NLP/P60 protein (ZMO0805), Zymomonas mobilis

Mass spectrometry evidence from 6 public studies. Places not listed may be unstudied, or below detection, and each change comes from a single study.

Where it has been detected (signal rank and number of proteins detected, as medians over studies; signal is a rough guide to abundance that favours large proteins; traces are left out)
• cultured cells	no. 740 of 1500 (6 studies, 560 to 1000)

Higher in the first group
• cellobiose-adapted growth vs glucose growth, in cell pellets of Zymomonas mobilis ZM4 expressing Caulobacter crescentus glycosyl hydrolase GH3: 4.3× (n=3)
• sucrose-adapted growth vs glucose growth, in cell pellets of Zymomonas mobilis ZM4 expressing Caulobacter crescentus glycosyl hydrolase GH3: 1.9× (n=3)
• cellobiose-adapted growth vs glucose growth, in extracellular fraction (culture supernatant) of Zymomonas mobilis ZM4 expressing Caulobacter crescentus glycosyl hydrolase GH3: 2.2× (n=3)
• 0.15 M isobutanol vs untreated minimal medium, in Zymomonas mobilis ZM4 cultures grown anaerobically: 2.6× (n=4)

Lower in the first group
• 25% hydrolysate vs minimal medium, in Zymomonas mobilis ZM4 cultures grown anaerobically: 2.2× (n=3)
• 50% hydrolysate vs minimal medium, in Zymomonas mobilis ZM4 cultures grown anaerobically: 4.8× (n=3)
• 100% hydrolysate vs minimal medium, in Zymomonas mobilis ZM4 cultures grown anaerobically: 4.7× (n=3)